# EIF3D – Eukaryotic translation initiation factor 3 subunit D, Oryctolagus cuniculus [G1SQV5]

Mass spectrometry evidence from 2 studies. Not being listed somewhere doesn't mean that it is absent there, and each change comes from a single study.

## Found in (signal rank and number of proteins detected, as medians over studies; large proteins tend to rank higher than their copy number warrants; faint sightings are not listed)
  liver (Oryctolagus cuniculus with Rabbit haemorrhagic disease virus) | no. 470 of 1200 (1 study)
  liver | no. 740 of 1100 (1 study)
  heart left ventricle | no. 1500 of 4300 (1 study)